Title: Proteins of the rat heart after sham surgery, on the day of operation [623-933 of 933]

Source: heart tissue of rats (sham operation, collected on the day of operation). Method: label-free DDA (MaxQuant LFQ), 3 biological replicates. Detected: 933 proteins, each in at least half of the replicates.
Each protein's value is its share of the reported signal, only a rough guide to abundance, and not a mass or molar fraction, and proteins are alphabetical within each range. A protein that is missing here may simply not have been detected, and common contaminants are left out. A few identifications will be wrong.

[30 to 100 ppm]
- A0A0G2K9Z7
- Adh5 [P12711]
- Afm [P36953]
- Akr1a1 [P51635]
- Akr1b7 [F7EMK8]
- Akr7a2 [Q8CG45]
- Anp32a [P49911]
- Apeh [P13676]
- Arpc4 [B2RZ72]
- Bckdhb [P35738]
- Bcs1l [Q5XIM0]
- C9 [Q62930]
- Capn2 [Q07009]
- Cav3 [P51638]
- Ccdc141 [D3ZEY0]
- Cct6a [Q3MHS9]
- Cfl1 [P45592]
- Cltb [P08082]
- Clu [P05371]
- Cmpk1 [Q4KM73]
- Col4a1 [F1MA59]
- Col4a2 [F1M6Q3]
- Cox7a1 [M0R5K3]
- Crym [Q9QYU4]
- Cyb5b [P04166]
- Ddah1 [O08557]
- Dguok [A0A0G2K478]
- Eef1b2 [A6IPG1]
- Eif5a [Q3T1J1]
- Fetub [Q9QX79]
- Gcdh [D3ZT90]
- Gmpr [Q9Z244]
- Gpc1 [P35053]
- Gpx3 [P23764]
- Gsto1 [Q9Z339]
- Hagh [O35952]
- Hnrnph1 [Q8VHV7]
- Hnrnpl [F1LQ48]
- Hnrnpu [Q6IMY8]
- Igg-2a [P20760]
- Ighm [F1LPW0]
- Ipo5 [D4A781]
- Itga7 [Q63258]
- Klhl41 [Q9ER30]
- Kng1l1 [P08932]
- L2hgdh [D3ZVS2]
- Map4 [Q5M7W5]
- Myo1c [Q63355]
- Nampt [Q80Z29]
- Nfs1 [Q99P39]
- Nqo2 [Q6AY80]
- Nsfl1c [O35987]
- Ola1 [A0JPJ7]
- Otub1 [B2RYG6]
- Pacsin2 [Q9QY17]
- Pecr [Q9WVK3]
- Ppp1r12b [D3ZIC4]
- Prelp [Q9EQP5]
- Psap [P10960]
- Psma3 [P18422]
- Psma4 [P21670]
- Psma5 [P34064]
- Psmb6 [P28073]
- Psmc2 [Q63347]
- Psmc3 [Q63569]
- Rab1b [P10536]
- Rac1 [Q6RUV5]
- Rhoa [P61589]
- Rpl13a [P35427]
- Rpl14 [Q63507]
- Rpl18a [P62718]
- Rpl19 [P84100]
- Rpl22 [P47198]
- Rpl23 [P62832]
- Rpl28 [P17702]
- Rpl34 [P11250]
- Rpl3l [D4A9G1]
- Rpl8 [P62919]
- Rpn1 [P07153]
- Rps23 [P62268]
- Rtn2 [Q6WN19]
- Septin7 [Q9WVC0]
- Sgcb [D4A5E5]
- Sh3bgr [D3ZU20]
- Slc2a4 [P19357]
- Sntb1 [D3ZWC6]
- Srsf2 [Q6PDU1]
- St13 [P50503]
- Stip1 [O35814]
- Suox [Q07116]
- Timm9 [Q9WV97]
- Tmem256 [F1LYI7]
- Twf2 [B0BMY7]
- Txnl1 [Q920J4]
- Unc45b [D4A8U9]
- Usp5 [D3ZVQ0]
- Vars1 [Q04462]
- Vtn [Q3KR94]
- Ywhaq [P68255]

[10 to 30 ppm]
- Abcb7 [Q704E8]
- Acacb [A0A0G2K1F2]
- Acot9 [Q5U2X8]
- Acox1 [P07872]
- Actr3 [Q4V7C7]
- Acy1a [Q6AYS7]
- Adprhl1 [Q5XIB3]
- Ahcy [P10760]
- Apoh [P26644]
- Arpc2 [P85970]
- Arpc3 [B2GV73]
- Asah1 [Q6P7S1]
- Asmtl [D4AA35]
- Aspn [Q5XIH1]
- Atad1 [Q505J9]
- Atp6v1a [D4A133]
- Bcap31 [Q6AY58]
- Bcl2l13 [D3ZT71]
- Bgn [P47853]
- Blmh [P70645]
- Bpnt1 [Q9Z1N4]
- Calu [O35783]
- Camk2d [P15791]
- Cand1 [P97536]
- Cand2 [Q9R0L4]
- Cap2 [P52481]
- Capg [Q6AYC4]
- Capns1 [Q64537]
- Capza1 [B2GUZ5]
- Cav2 [Q2IBC5]
- Cavin3 [Q9Z1H9]
- Cct5 [Q68FQ0]
- Cd47 [P97829]
- Cdc37 [Q63692]
- Ces1d [P16303]
- Clpp [M0RAD5]
- Cnbp [P62634]
- Cndp2 [Q6Q0N1]
- Coq10a [A0A0G2JYY6]
- Coro6 [Q920J3]
- Cox15 [D4A414]
- Cpq [Q6IRK9]
- Cpt1a [P32198]
- Cryl1 [Q811X6]
- Csnk2a1 [P19139]
- Cygb [Q921A4]
- Dctn2 [Q6AYH5]
- Dcxr [Q920P0]
- Ddb1 [Q9ESW0]
- Ddost [Q641Y0]
- Ddx3y [A0A0G2K719]
- Ddx5 [Q6AYI1]
- Dhrs7c [D3ZGP9]
- Dnaja2 [O35824]
- Dnaja4 [Q4QR73]
- Dnajb6 [Q6AYU3]
- Dpt [B2RZ77]
- Dsg2 [F1LYX9]
- Dtna [D4A772]
- Dusp3 [A0A0G2K3I9]
- Dynll2/Dynll1 [Q78P75]
- Eif2s1 [P68101]
- Elob [P62870]
- Eloc [P83941]
- Esd [B0BNE5]
- Fahd1 [Q6AYQ8]
- Fbln5 [Q9WVH8]
- Fn1 [P04937]
- Gbe1 [A0A0G2JTB2]
- Get3 [G3V9T7]
- Glod4 [Q5I0D1]
- Glrx5 [D4ADD7]
- Gnas [Q63803]
- Gnb3 [P52287]
- Gpd1l [D3ZAP9]
- Hint2 [D4AB01]
- Hnrnpab [Q9QX80]
- Hnrnpd [Q9JJ54]
- Hspa1b/Hspa1a [P0DMW1]
- Hspb2 [O35878]
- Hspb3 [Q9QZ58]
- Isoc1 [Q6I7R3]
- Isoc2b [M0RAK2]
- Lamp1 [P14562]
- Lcp1 [Q5XI38]
- Lgals3bp [O70513]
- Lmcd1 [Q6AYF2]
- Lpl [Q06000]
- Me1 [P13697]
- Mthfd1 [P27653]
- Myadm [Q6VBQ5]
- Myh11 [Q63862]
- Myzap [Q5EB94]
- Nap1l4 [Q5U2Z3]
- Nceh1 [B2GV54]
- Ncl [P13383]
- Nexn [Q9Z2J4]
- Nfu1 [D3ZA85]
- Npm1 [P13084]
- Nt5e [P21588]
- Nudt8 [D3ZEH6]
- Ociad1 [Q5XIG4]
- Oxnad1 [A0A0G2K466]
- Pafah1b2 [O35264]
- Pbxip1 [A2VD12]
- Pcbp2 [Q4V8F6]
- Pcyt2 [O88637]
- Pdf [F1LVY9]
- Pdlim1 [P52944]
- Pdp1 [O88483]
- Pdpr [D3ZXA6]
- Pgd [P85968]
- Pgls [P85971]
- Pgm5 [D3ZVR9]
- Pitrm1 [D3ZUF9]
- Pmpca [P20069]
- Pmpcb [Q03346]
- Pnpo [O88794]
- Ppa1 [F7EPH4]
- Ppp2r4 [B2RYQ2]
- Prkar2a [P12368]
- Psmb3 [P40112]
- Psmb4 [P34067]
- Psmb5 [P28075]
- Psmc5 [P62198]
- Psmc6 [G3V6W6]
- Psmd11 [F1LMZ8]
- Psmd2 [Q4FZT9]
- Psmd6 [Q6PCT9]
- Ptgr3 [D4A264]
- Ptpmt1 [P0C089]
- Rab10 [P35281]
- Rab14 [P61107]
- Rab21 [Q6AXT5]
- Rab2a [P05712]
- Rab7a [P09527]
- Rala [P63322]
- Rap1a [P62836]
- Rbbp7 [Q71UF4]
- Rpl10 [Q6PDV7]
- Rpl27a [P18445]
- Rpn2 [P25235]
- Rps17 [P04644]
- Rps7 [P62083]
- Rtn4 [Q9JK11]
- Scp2 [P11915]
- Septin2 [Q91Y81]
- Serpinb6 [Q6P9U0]
- Set [Q63945]
- Sh3glb1 [Q6AYE2]
- Sh3kbp1 [Q925Q9]
- Sirt3 [C6ZII9]
- Sirt5 [Q68FX9]
- Skp1 [Q6PEC4]
- Slc27a1 [P97849]
- Sord [P27867]
- Speg [Q63638]
- Spryd4 [Q4FZT8]
- Sri [B0BNJ1]
- Srsf7 [D4A720]
- Syncrip [Q7TP47]
- Synj2bp [Q9WVJ4]
- Synpo2l [D3ZZ68]
- Taldo1 [Q9EQS0]
- Timm10 [P62074]
- Tkt [P50137]
- Tmem126a [Q5HZA9]
- Tmlhe [Q91ZW6]
- Tomm22 [Q75Q41]
- Tomm70 [Q75Q39]
- Tpp2 [Q64560]
- Trim25 [D4A9N5]
- Tuba8 [Q6AY56]
- Tubb2a [P85108]
- Usp14 [A0A0G2JVV5]
- Vps29 [B2RZ78]
- Xdh [P22985]
- Ybx1 [P62961]
- Ywhab [P35213]

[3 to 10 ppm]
- Ap2b1 [P62944]
- Arcn1 [Q66H80]
- Atpaf2 [D3ZTW7]
- Cul5 [Q9JJ31]
- Dars1 [P15178]
- Dync1i2 [Q62871]
- Eif3j [A0JPM9]
- Hpcal1 [P62749]
- Hspa12b [D3ZVM5]
- Inhca [A0A0G2K896]
- Iqgap1 [G3V7Q7]
- Kyat1 [Q08415]
- Metap2 [P38062]
- Mrps34 [D4ABM5]
- Nploc4 [Q9ES54]
- Nudc [Q63525]
- Pank4 [Q923S8]
- Ppp3ca/Ppp3cb [P63329]
- Prkaa2 [Q09137]
- Psmd7 [D4AEH3]
- Rab5c [B0BNK1]
- Rock2 [Q62868]
- Rps5 [P24050]
- Rrbp1 [F1M853]
- Snta1 [B5DFL0]
- Ssr4 [Q07984]
- Tardbp [I6L9G6]
- Tfrc [Q99376]
- Timm8b [P62078]
- Txnip [Q5M7W1]
- Wars1 [Q6P7B0]
- Xpnpep1 [O54975]

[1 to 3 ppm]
- Napa [P54921]